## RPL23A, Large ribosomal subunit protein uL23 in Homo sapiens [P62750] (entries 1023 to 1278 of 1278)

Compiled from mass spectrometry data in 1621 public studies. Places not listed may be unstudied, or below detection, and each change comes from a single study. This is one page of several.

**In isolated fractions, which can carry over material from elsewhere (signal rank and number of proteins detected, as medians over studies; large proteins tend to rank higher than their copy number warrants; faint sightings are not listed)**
OMM2.5 cells, extracellular vesicles [no. 270 of 1600 (1 study)]
HL-60 cells, nucleus [no. 270 of 1600 (2 studies, 240 to 300)]
pancreatic stellate cells, cell surface [no. 280 of 1800 (1 study)]
KBM-7 cells, chromatin [no. 390 of 3200 (1 study)]
MOLM-13 cells, mitochondria [no. 320 of 2100 (1 study)]
Jurkat cells, nucleus [no. 300 of 1900 (1 study)]
fibroblasts, nucleus [no. 570 of 6600 (1 study)]
coronary artery endothelial cells, nucleus [no. 240 of 1200 (1 study)]
HEK293T cells, FUS droplets [no. 350 of 2400 (1 study)]
MCF7 cells, cytosol [no. 210 of 810 (1 study)]
AMO-1 cells, cell surface [no. 430 of 3400 (1 study)]
monocyte-derived macrophages, cell surface [no. 230 of 890 (1 study)]
MM.1S cells, cell surface [no. 410 of 2900 (1 study)]
Jurkat cells, extracellular vesicles [no. 460 of 3600 (1 study)]
fibroblasts, nucleus (Homo sapiens with Murine respirovirus) [no. 630 of 6600 (1 study)]
HEK293 cells, mitochondria [no. 450 of 3400 (5 studies, 320 to 530)]
HEK293T cells, mitochondria [no. 430 of 2800 (3 studies, 260 to 520)]
monocyte-derived macrophages, culture medium [no. 250 of 930 (1 study)]
lung cancer cell lines, culture medium [no. 530 of 4100 (1 study)]
pancreatic cancer cell lines, culture medium [no. 530 of 4100 (1 study)]
cardiac progenitor cells, extracellular vesicles [no. 240 of 880 (1 study)]
colorectal cancer cell lines, culture medium [no. 530 of 4100 (1 study)]
NCI-H2081 cells, culture medium [no. 320 of 1400 (1 study)]
HEK293T cells, extracellular vesicles [no. 410 of 2300 (4 studies, 400 to 660)]
liver, low-speed pellet [no. 510 of 3600 (1 study)]
SK-BR-3 cells, membranes [no. 430 of 2500 (1 study)]
neuroblastoma tumoroids, culture medium [no. 300 of 1200 (1 study)]
vascular smooth muscle cells, extracellular vesicles [no. 550 of 3900 (1 study)]
THP-1 cells, culture medium [no. 390 of 2000 (1 study)]
cancer-associated myofibroblasts, culture medium [no. 280 of 1000 (1 study)]
Huh7 cells, nucleus [no. 570 of 4200 (1 study)]
cerebral cortex, microvessels [no. 690 of 6100 (1 study)]
iPSC-derived astrocytes, extracellular vesicles [no. 540 of 3600 (1 study)]
pancreatic cancer cell lines, nucleus [no. 480 of 2800 (1 study)]
SU-DHL-5 cells, chromatin [no. 540 of 3400 (1 study)]
fetal cortex cerebroids, cellular CHAPS-soluble fraction [no. 490 of 2700 (1 study)]
HL-60 cells, SMA-resistant membranes [no. 350 of 1400 (1 study)]
PNT2 cells, membranes [no. 530 of 3000 (1 study)]
P493-6 cells, membranes [no. 510 of 2700 (1 study)]
HEK293 cells, culture medium [no. 490 of 2500 (1 study)]
K562 cells, lysosomal insoluble fraction [no. 610 of 3600 (1 study)]
HCT116 cells, culture medium [no. 510 of 2500 (1 study)]
colorectal cancer organoids, culture medium [no. 630 of 3700 (1 study)]
fibroblasts, mitochondria [no. 500 of 2300 (1 study)]
breast fibroblasts, extracellular vesicles [no. 450 of 1900 (1 study)]
brain microvascular endothelial cells, extracellular vesicles [no. 560 of 2900 (1 study)]
Ewing sarcoma xenograft tumors, plasma membrane (Homo sapiens with Mus musculus) [no. 450 of 1800 (1 study)]
MCF7 cells, extracellular vesicles [no. 550 of 2600 (1 study)]
HUVEC, extracellular matrix deposit [no. 440 of 1700 (1 study)]
HCT116 cells, mitochondria [no. 560 of 2700 (1 study)]
HCC4018 cells, culture medium [no. 410 of 1500 (1 study)]
MCF7 cells, membrane and organelle fraction [no. 450 of 1800 (1 study)]
IMR-90 cells, lysosomes [no. 390 of 1300 (1 study)]
MDA-MB-231 cells, extracellular vesicles [no. 490 of 1900 (2 studies, 430 to 540)]
HIPEC cells, extracellular vesicles (Homo sapiens with Human betaherpesvirus 5) [no. 530 of 2300 (1 study)]
HIPEC cells, extracellular vesicles [no. 530 of 2200 (1 study)]
MCF10A cells, extracellular vesicles [no. 510 of 2100 (1 study)]
blood plasma, depleted of abundant proteins [no. 480 of 1800 (2 studies, 340 to 630)]
liver, RIPA-soluble fraction [no. 560 of 2200 (1 study)]
MCF-12F cells, mitochondria [no. 540 of 2100 (1 study)]
U2OS cells, mitochondria [no. 550 of 2100 (1 study)]
metastatic melanoma tissue, extracellular vesicles [no. 940 of 6000 (1 study)]
cancer-associated fibroblasts, culture medium [no. 770 of 4100 (1 study)]
pancreatic ductal adenocarcinoma cells, secretome [no. 680 of 3100 (1 study)]
SiHa cells, cytoplasm [no. 570 of 2200 (1 study)]
NB-EBC1 cells, plasma membrane [no. 890 of 5000 (1 study)]
HEK293T cells, lysosomes [no. 670 of 2700 (1 study)]
adipocytes, mitochondria [no. 590 of 2000 (1 study)]
MOLM-14 cells, extracellular vesicles [no. 720 of 2800 (1 study)]
MRC-5 cells, membranes [no. 720 of 2800 (1 study)]
Caco-2 cells, culture medium [no. 640 of 2200 (1 study)]
U2OS cells, mitochondrial membranes [no. 830 of 3600 (1 study)]
fetal cortex cerebroids, soluble ECM fraction [no. 740 of 2800 (1 study)]
HT-29 cells, extracellular vesicles [no. 690 of 2300 (1 study)]
iPSC-derived astrocytes, culture medium [no. 820 of 3100 (1 study)]
bronchial epithelial cells, mucus [no. 950 of 4000 (1 study)]
fibroblasts, cytosol [no. 1200 of 6100 (1 study)]
K562 cells, NP-40-soluble fraction [no. 1100 of 5400 (1 study)]
retinal pigment epithelium, mitochondria-enriched fraction [no. 1000 of 4100 (1 study)]
SHEP21N cells, membranes [no. 880 of 3200 (1 study)]
nasal epithelial cells, mucus [no. 990 of 4000 (1 study)]
iPSC-derived cortical neurons, insoluble fraction [no. 900 of 3200 (1 study)]
myoblasts, membranes [no. 900 of 3000 (1 study)]
fibroblasts, cytosol (Homo sapiens with Murine respirovirus) [no. 1300 of 5900 (1 study)]
angular gyrus, sarkosyl-insoluble fraction [no. 1600 of 7500 (1 study)]
LAPC-4 cells, extracellular vesicles [no. 1500 of 5600 (1 study)]

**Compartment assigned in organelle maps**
ribosome [Flp-In 293 cells, U2OS cells, SGBS adipocytes, THP-1 cells, iNeurons, CFBE41o- cells]

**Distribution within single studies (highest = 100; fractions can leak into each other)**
induced pluripotent stem cells 100, neural progenitor cells 77, cortical neurons 44
REH cells cell surface 100, SEM cells cell surface 86, TOM-1 cells cell surface 81, EBV B lymphoblastoid cells cell surface 71, down to KOPN-8 cells cell surface 46
SD-1 cells 100, HEL92.1.7 cells 97, MM6 cells 86, OCI-AML5 cells 79, down to ML-2 cells 48
SU.86.86 cells 100, KYSE-270 cells 83, TT cells 51, COR-L24 cells 41
SK-BR-3 cells membranes 100, PNT2 cells membranes 82, Caco-2 cells membranes 14
fractions of trophectoderm stem cells: nanovesicles 100, whole 56, extracellular vesicles 15
SW1990 cells 100, Panc 10.05 cells 66, PANC-1 cells 54, MIA PaCa-2 cells 45, down to HPAC cells 26
pancreatic stellate cells 100, PANC-1 and stellate cell co-culture 24, PANC-1 cells 24
pancreatic stellate cells 100, PANC-1 cells 31, PANC-1 and stellate cell co-culture 26
bone marrow reticulocytes 100, reticulocytes 31
fractions of HEK293T cells: microsomes 100, REEP5-positive ER membrane vesicles 27, whole 13
fractions of HEK293T cells: microsomes 100, SEC61b-positive ER membrane vesicles 25, whole 16
fractions of MDA-MB-231 cells: large extracellular vesicles 100, blebbisomes 68, motile vesicles 24, small extracellular vesicles 15

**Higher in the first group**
human A375 melanoma cells; BRAF inhibitor-resistant vs sensitive A375 cells: 1.9× (n=3)
BRAF-inhibitor-resistant human A375R melanoma cells selected with PLX4032; CR-1-31-B (10 nM, 36 h) vs DMSO: 1.5× (n=4)
immortalized fetal human astrocytes (SV40); interferon-gamma vs untreated: 1.8× (n=3)
primary B cells isolated from human peripheral blood and cultured; EBV infection (2 days) vs uninfected: 1.3× (n=3)
primary B cells isolated from human peripheral blood and cultured; EBV infection (4 days) vs uninfected: 1.5× (n=3)
primary B cells isolated from human peripheral blood and cultured; EBV infection (7 days) vs uninfected: 1.5× (n=3)
primary B cells isolated from human peripheral blood and cultured; EBV infection (14 days) vs uninfected: 1.3× (n=3)
primary B cells isolated from human peripheral blood and cultured; EBV infection (28 days) vs uninfected: 1.3× (n=3)
human bone marrow reticulocytes vs human circulating reticulocytes isolated from peripheral blood; bone marrow (immature) reticulocytes vs circulating reticulocytes: 3.1× (n=4)
surgically resected breast tissue from patients with triple-negative breast cancer; triple-negative breast tumor vs matched adjacent non-tumor tissue: 1.6× (n=9)
primary chronic lymphocytic leukemia B cells from peripheral blood of patients, cultured ex vivo; 48 h after BCR stimulation vs before stimulation: 2.5× (n=6)
primary chronic lymphocytic leukemia B cells from peripheral blood of patients, cultured ex vivo; 96 h after BCR stimulation vs before stimulation: 5.1× (n=6)
immature hepatocytes (day 16 of differentiation) derived from human embryonic stem cells; HNF4A DNA-binding domain deletion vs wild type, at day 16: 1.7× (n=4)
infrarenal abdominal aorta tissue from human adults; aneurysm tissue without thrombus vs control aorta: 1.9× (n=5)
NP-40-soluble proteins of human K562 cells; heat shock (1 h recovery) vs mock shock: 1.5× (n=3)
NP-40-soluble proteins of human K562 cells; heat shock (2 h recovery) vs mock shock: 1.3× (n=3)
fresh-frozen tumour tissue from patients with liver or bile duct cancers; hepatocellular carcinoma vs intrahepatic cholangiocarcinoma on normal liver: 2× (n=6)
WHO grade I meningioma tumour tissue from patients; formalin-fixed paraffin-embedded vs fresh frozen preservation: 2.6× (n=8)
extracellular vesicles secreted by human MOLM-14 acute myeloid leukemia cells; 100 nM crenolanib vs DMSO control: 1.3× (n=3)
conditioned medium of immortalized Duchenne muscular dystrophy human myotubes; TGFb1 (20 ng/ml, 5 h) vs untreated, both with SETDB1 knockdown: 3× (n=3)
human induced pluripotent stem cell-derived retinal pigment epithelium monolayers; 12 h after enzymatic dissociation vs undissociated monolayer: 1.3× (n=3)
human induced pluripotent stem cell-derived retinal pigment epithelium monolayers; 48 h after enzymatic dissociation vs undissociated monolayer: 1.9× (n=3)
human THP-1 cells; Semliki Forest virus infection vs mock: 1.6× (n=4)

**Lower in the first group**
human A549 lung carcinoma cells (lysate); actinomycin D + nutlin-3a vs untreated: 2.4× (n=3)
high-abundance-protein-depleted serum from adult humans; COVID-19 patients vs healthy controls: 1.8× (n=7)
brain organoids derived from human induced pluripotent stem cells; prototypic OROV BeAn infection vs mock: 2.9× (n=3)
brain organoids derived from human induced pluripotent stem cells; novel reassortant OROV infection vs mock: 2.3× (n=3)
human BT-549 breast cancer cells vs human MCF-10A breast epithelial cells; BT-549 triple-negative breast cancer cells vs non-tumorigenic MCF-10A cells: 1.6× (n=9)
chronically stimulated human primary CD8+ T cells expanded in culture; TWS119 (7 µmol/L) vs DMSO: 3.3× (n=3)
human cerebral organoids derived from stem cells; day 43 vs day 0 of differentiation: 1.7× (n=4)
human cerebral organoids derived from stem cells; day 70 vs day 0 of differentiation: 1.9× (n=4)
human cerebral organoids derived from stem cells; day 120 vs day 0 of differentiation: 1.8× (n=4)
10-week cortical organoids differentiated from human induced pluripotent stem cells vs human induced pluripotent stem cells (UCLiOO017-A-1 line); cortical organoids (IDMA medium) vs undifferentiated iPSCs: 3× (n=3)
10-week cortical organoids differentiated from human induced pluripotent stem cells vs human induced pluripotent stem cells (UCLiOO017-A-1 line); cortical organoids (BrainPhys medium) vs undifferentiated iPSCs: 5.6× (n=3)
cultured human cells; FBL knockdown vs scrambled control, 96 h: 1.5× (n=3)
human neural stem cells differentiated in culture for 14 days vs human neural stem cells in culture; 14 days of differentiation (PBS) vs undifferentiated: 2× (n=3)
human neocortex-derived neuroepithelial stem cell cultures; 30 days of differentiation vs undifferentiated stem cells: 1.9× (n=3)
human neocortex-derived neuroepithelial stem cell cultures; 60 days of differentiation vs undifferentiated stem cells: 2.9× (n=3)
human neocortex-derived neuroepithelial stem cell cultures; 90 days of differentiation vs undifferentiated stem cells: 2.8× (n=3)
human neocortex-derived neuroepithelial stem cell cultures; 120 days of differentiation vs undifferentiated stem cells: 1.6× (n=2)
embryoid bodies differentiated from human H9 embryonic stem cells vs human H9 embryonic stem cells; embryoid body differentiation vs undifferentiated stem cells: 1.3× (n=3)
embryoid bodies differentiated from human HS980 embryonic stem cells vs human HS980 embryonic stem cells; embryoid body differentiation vs undifferentiated stem cells: 1.3× (n=3)
microdissected parenchymal regions of pancreas from pancreatic ductal adenocarcinoma patients; neoplastic parenchyma vs histologically healthy acinar parenchyma: 2.3× (n=9)
crude chromatin fraction of human HEK293 cells; heat shock vs control: 1.9× (n=3)
human HEK293T cells; chronic heat stress 39 °C for 4 days vs 37 °C, Hsp90α knockout: 1.5× (n=3)
lysosomes purified from human HEK293T cells; LYSET knockout vs wild type: 1.8× (n=3)
human hematopoietic stem cells cultured ex vivo; day 11 vs day 7 of culture: 1.6× (n=4)
human induced pluripotent stem cells undergoing hepatogenic differentiation; day 20 of HC3X differentiation vs day 0 undifferentiated: 2.4× (n=4)
laser-microdissected hippocampal neurons (CA1 and subiculum) from post-mortem human brain; tangle-bearing neurons from Alzheimer's disease vs control neurons: 8.1× (n=11)
human HMC3 microglial cells; Torin2 (24 h) vs DMSO: 1.5× (n=3)
human Huh7 hepatoma cells; SARS-CoV infection (24 h) vs mock: 2.1× (n=3)
human Huh7 hepatoma cells; SARS-CoV infection (48 h) vs mock: 1.9× (n=3)
polysomes isolated from human Huh7 cells; poliovirus (3 h) vs mock: 2.3× (n=3)
polysomes isolated from human Huh7 cells; poliovirus (4 h) vs mock: 1.6× (n=3)
human imBMEP-A immortalized bone marrow erythroid progenitor cells; day 7 vs day 0 of differentiation: 1.6× (n=8)
human iPSC-derived NGN2-induced glutamatergic neurons; differentiation time point 10 vs time point 1: 2.5× (n=2)
H9 human embryonic stem cells differentiating into induced neurons by NGN2 induction; day 2 vs day 0 of neuronal differentiation: 1.6× (n=2)
H9 human embryonic stem cells differentiating into induced neurons by NGN2 induction; day 4 vs day 0 of neuronal differentiation: 2× (n=2)
H9 human embryonic stem cells differentiating into induced neurons by NGN2 induction; day 6 vs day 0 of neuronal differentiation: 2.1× (n=2)
H9 human embryonic stem cells differentiating into induced neurons by NGN2 induction; day 8 vs day 0 of neuronal differentiation: 2.8× (n=2); this study has 2 more such comparisons
human iPSC-derived NGN2-induced glial-free excitatory neurons (igNeurons) differentiated from iPSCs; 9 days of differentiation vs undifferentiated iPSCs: 2.6× (n=3)
human iPSC-derived NGN2-induced glial-free excitatory neurons (igNeurons) differentiated from iPSCs; day 40 neurons vs undifferentiated iPSCs: 14× (n=3)
human iPSC-derived cells carrying doxycycline-inducible NGN2, cultured feeder-free; day 7 of neuronal induction vs undifferentiated iPSCs: 2.2× (n=3)
human iPSC-derived cells carrying doxycycline-inducible NGN2, cultured feeder-free; day 14 of neuronal induction vs undifferentiated iPSCs: 2.9× (n=3)
human iPSC-derived cardiomyocytes; day 60 vs day 5 of maturation, wild type: 2.1× (n=3)
human induced pluripotent stem cells differentiated into keratinocytes in culture; day 17 of differentiation vs day 0: 1.9× (n=5)
human KOLF2.1J iPSCs differentiated into neurons in culture; day 7 of neuronal differentiation vs undifferentiated iPSCs: 2.3× (n=5)
human KOLF2.1J iPSCs differentiated into neurons in culture; day 10 of neuronal differentiation vs undifferentiated iPSCs: 2.9× (n=5)
human KOLF2.1J iPSCs differentiated into neurons in culture; day 14 of neuronal differentiation vs undifferentiated iPSCs: 3.4× (n=5)
human KOLF2.1J iPSCs differentiated into neurons in culture; day 21 of neuronal differentiation vs undifferentiated iPSCs: 4.1× (n=5)
human KOLF2.1J iPSCs differentiated into neurons in culture; day 28 of neuronal differentiation vs undifferentiated iPSCs: 3.2× (n=5)
human NGN3-inducible iPSC-derived neurons (NGN3m line) differentiated in culture; day 5 vs day 0 of doxycycline-induced NGN3 differentiation: 2.4× (n=3)
human NGN3-inducible iPSC-derived neurons (NGN3m line) differentiated in culture; day 5 vs day 3 of doxycycline-induced NGN3 differentiation: 2.1× (n=3)
human iPSC-derived (KOLF2.1J) neurons differentiated for 21 days; HSV-1 (MOI 1, 5 days) vs mock infection: 1.7× (n=3)
human iPSC-derived (KOLF2.1J) neurons differentiated for 21 days; HSV-1 (MOI 5, 5 days) vs mock infection: 1.8× (n=3)
human Ff-I01 iPSCs differentiated into hepatocyte-like cells in 2D culture; day 7 of differentiation vs day 0 iPSCs: 2× (n=3)
human Ff-I01 iPSCs differentiated into hepatocyte-like cells in 2D culture; day 9 of differentiation vs day 0 iPSCs: 1.4× (n=3)
human Ff-I01 iPSCs differentiated into hepatocyte-like cells in 2D culture; day 11 of differentiation vs day 0 iPSCs: 1.3× (n=3)
human Ff-I01 iPSCs differentiated into hepatocyte-like cells in 2D culture; day 13 of differentiation vs day 0 iPSCs: 1.6× (n=3)
immortalized human KM155C25 skeletal muscle satellite cells; differentiation day 2 (48 h) vs proliferating myoblasts (day -1): 1.3× (n=3)
immortalized human KM155C25 skeletal muscle satellite cells; differentiation day 3 (72 h) vs proliferating myoblasts (day -1): 1.3× (n=3)
immortalized human KM155C25 skeletal muscle satellite cells; differentiation day 4 (96 h) vs proliferating myoblasts (day -1): 1.3× (n=3)
human LUHMES cells differentiated towards neurons in culture; day 15 of differentiation vs day 0, wild type: 2.8× (n=3)
human MDA-MB-231 breast cancer cells; palbociclib (7 days) vs DMSO, in serum-containing medium: 1.6× (n=2)
human MDA-MB-231 triple-negative breast cancer cells; TR-57 (150 nM, 48 h) vs DMSO vehicle: 1.6× (n=11)
human MDA-MB-231 breast cancer cells vs human MCF-10A breast epithelial cells; MDA-MB-231 triple-negative breast cancer cells vs non-tumorigenic MCF-10A cells: 1.6× (n=9)
human MO3.13 oligodendroglial cell line; PMA vs untreated: 1.8× (n=3)
human iPSC-derived patterned motor neurons; differentiation time point 10 vs time point 1: 2.6× (n=2)
human NCI-H660 cells; compound T (48 h) vs DMSO: 1.5× (n=3)
3D neural stem cell spheroids derived from human SBAD2 iPSCs by neural induction vs human SBAD2 induced pluripotent stem cells; day 21 neural stem cells vs day 0 iPSCs: 2.8× (n=5)
formalin-fixed paraffin-embedded pancreas tissue from people; acinar cell carcinoma vs normal: 2.6× (n=9)
formalin-fixed paraffin-embedded pancreas tissue from people; pancreatoblastoma vs normal: 1.9× (n=9)
formalin-fixed paraffin-embedded pancreas tissue from people; pancreatic ductal adenocarcinoma vs normal: 3.1× (n=9)
human PaTu-8902 pancreatic cancer cells; 5 uM brequinar (24 h) vs DMSO: 1.6× (n=3)
human PaTu-8902 pancreatic cancer cells; 500 nM brequinar (7 days) vs DMSO: 1.7× (n=3)
human PaTu-8902 pancreatic cancer cells; 5 uM brequinar (7 days) vs DMSO: 2.4× (n=3)
human PaTu-8988T pancreatic cancer cells; 500 nM brequinar (24 h) vs DMSO: 1.3× (n=3)
human PaTu-8988T pancreatic cancer cells; 5 uM brequinar (24 h) vs DMSO: 1.6× (n=3)
human ReNcell neural stem cells differentiated into neurons; day 3 vs day 0 of neuronal induction, 2D culture: 1.5× (n=2)
human ReNcell neural stem cells differentiated into neurons; day 8 vs day 0 of neuronal induction, 2D culture: 2× (n=2)
human ReNcell neural stem cells differentiated into neurons; day 18 vs day 0 of neuronal induction, 2D culture: 2× (n=2)
human ReNcell neural stem cells differentiated into neurons; day 3 vs day 0 of neuronal induction, 3D culture: 1.3× (n=2); this study has 2 more such comparisons
DNA-cross-linked proteins purified (PxP) from human RPE1 cells; 6 h recovery vs no recovery after 1.75 mM formaldehyde, wild type: 2.4× (n=3)
DNA-cross-linked proteins purified (PxP) from human RPE1 cells; 6 h recovery vs no recovery after 1.75 mM formaldehyde, CSB knockout: 2.6× (n=3)
human SH-SY5Y neuroblastoma cells; differentiated vs undifferentiated, wild type: 1.6× (n=3)
human SH-SY5Y neuroblastoma cells; retinoic acid in 10% FBS for 6 days vs undifferentiated: 1.9× (n=3)
human SH-SY5Y neuroblastoma cells; retinoic acid then retinoic acid plus TPA in 10% FBS for 6 days vs undifferentiated: 1.9× (n=3)
human SH-SY5Y neuroblastoma cells; retinoic acid in 3% FBS for 6 days vs undifferentiated: 1.8× (n=3)
human SH-SY5Y neuroblastoma cells; retinoic acid then retinoic acid plus TPA in 3% FBS for 6 days vs undifferentiated: 1.6× (n=3)
full-thickness skin biopsies from leg wounds of healthy older adults; 2 days after wounding vs 1 day after wounding: 1.8× (n=14)
human SKOV3 ovarian cancer cells; PIK3R2 siRNA vs nonspecific siRNA: 1.9× (n=3)
sonicate fluid from arthroplasty components removed at revision surgery from people; periprosthetic joint infection vs non-infectious arthroplasty failure: 2.5× (n=24)
human SW620 colorectal cancer cells; oxaliplatin vs untreated, both with scramble siRNA: 13× (n=3)
human SW620 colorectal cancer cells; oxaliplatin vs untreated, both with OGT knockdown: 9.8× (n=3)
human THP-1 monocytic cells; 40 nM bis-HTE-dd-cGAMP for 18 h vs untreated: 1.6× (n=4)
human U1 promonocytic cells latently infected with HIV-1; DON vs untreated: 1.5× (n=3)
human U1 promonocytic cells latently infected with HIV-1; DON plus prostratin vs untreated: 1.6× (n=3)
human U937 promonocytic cells; DON vs untreated: 1.3× (n=3)
human U937 promonocytic cells; DON plus prostratin vs untreated: 1.4× (n=3)
human WI-38 fibroblast cells; aging vs control: 1.5×

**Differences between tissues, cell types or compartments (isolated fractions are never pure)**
Homo sapiens A549 cells; late vs early endosomes, infected without amphotericin B: 1.7× lower (n=3)
washed milk fat globules from human breast milk; milk fat globule membrane fraction vs intact milk fat globules: 2.3× lower (n=12)
Homo sapiens culture medium; CAF secretome vs colorectal cancer cell secretome: 1.4× lower (n=9)
Homo sapiens CD4+ T cells; membrane/organelle fraction vs cytosol, resting cells: 1.6× lower (n=3)
Homo sapiens cultured cells; nucleus vs cytoplasm in mock-infected cells: 3.2× higher (n=4)
conditioned medium of human DiFi colorectal cancer cells; exomeres vs extracellular vesicle pellet, 3D culture: 6.6× lower (n=3)
conditioned medium of human DiFi colorectal cancer cells; supermeres vs extracellular vesicle pellet, 3D culture: quantified only in EV pellet 3D (n=3)
human HEK293T cells expressing cleavable epitope-tagged REEP5; microsomes vs cell lysate: 6.9× higher (n=3)
human HEK293T cells expressing cleavable epitope-tagged SEC61b; microsomes vs cell lysate: 6.1× higher (n=3)
Homo sapiens; low-density vs normal-density neutrophils, both from G-CSF-treated donors: 2.4× higher (n=6)
Homo sapiens; low-density vs normal-density neutrophils, both after surgery: 12× higher (n=4)
extracellular vesicles from human MDA-MB-231 breast cancer cells; MoVes vs small EVs: 1.6× higher (n=3)
Homo sapiens; monocytes vs CD8+ T cells: 1.6× lower (n=4)
human neural stem cells; nucleus vs cytosol: 1.6× lower (n=4)
Homo sapiens; islets vs exocrine tissue, non-pregnant: 2.3× lower (n=6)
Homo sapiens; stroma vs tumor epithelium: 1.8× lower (n=15)
human SW480 colorectal cancer cells; small extracellular vesicles vs cell lysate: 10× lower (n=3)
human SW480 colorectal cancer cells; large extracellular vesicles vs cell lysate: 14× lower (n=3)
human SW480 colorectal cancer cells; small membrane-bound remnants vs cell lysate: 1.6× lower (n=3)
human SW620 colorectal cancer cells; large extracellular vesicles vs cell lysate: 30× lower (n=3)
human SW620 colorectal cancer cells; small membrane-bound remnants vs cell lysate: 3.9× lower (n=3)
Homo sapiens; fibroblast-like synoviocytes vs mesenchymal stromal cells: 1.6× lower (n=5)
Homo sapiens trophectoderm stem cells; extracellular vesicles vs whole cell lysate: 3.2× lower (n=6)

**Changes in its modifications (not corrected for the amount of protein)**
K106 acetylation (P62750): human HAP1 cells; HDAC3 knockout with catalytically inactive HDAC3 vs wild type: 1.6× lower (n=3)
K110 acetylation (P62750): human HAP1 cells; HDAC3 knockout with catalytically inactive HDAC3 vs wild type: 1.4× lower (n=3)
K115 acetylation (P62750): human HAP1 cells; HDAC3 knockout with catalytically inactive HDAC3 vs wild type: 1.4× lower (n=3)
K115 ubiquitylation (GlyGly on lysine) (P62750): left atrial appendage tissue of patients undergoing cardiac valve surgery; atrial fibrillation vs sinus rhythm: 2.1× lower (n=3)
K123 acetylation (P62750): human HAP1 cells; HDAC3 knockout with catalytically inactive HDAC3 vs wild type: 1.5× lower (n=3)
K134 acetylation (P62750): human HAP1 cells; HDAC3 knockout with catalytically inactive HDAC3 vs wild type: 1.6× lower (n=3)
K36 acetylation (P62750): human HAP1 cells; HDAC3 knockout with catalytically inactive HDAC3 vs wild type: 1.7× lower (n=3)
S43 phosphorylation (P62750): human RPE1 epithelial cells; DYRK1B-SFB overexpression (doxycycline, 36 h) vs DYRK1B control line: 2.2× higher (n=2)
S43 phosphorylation (P62750): human skin-derived mast cells cultured from skin; SCF (8 min) vs untreated: 2.1× lower (n=3)
S43 phosphorylation (P62750): human skin-derived mast cells cultured from foreskin tissue; SCF (8 min) vs untreated: 2.1× lower (n=3)
S43 phosphorylation (P62750): CMAS knockout THP-1 macrophages stimulated with LPS; lipid-tethered Siglec-9 glycopolypeptide vs vehicle, both with LPS for 5 min: 1.4× lower (n=3)
S85 phosphorylation (P62750): human BL-2 Burkitt lymphoma cells; 30 min anti-IgM stimulation vs unstimulated, both with DMSO solvent: 1.5× lower (n=2)
T42 phosphorylation (P62750): human HCT116 cells; Salmonella infection (2 h) vs uninfected: 1.6× higher (n=3)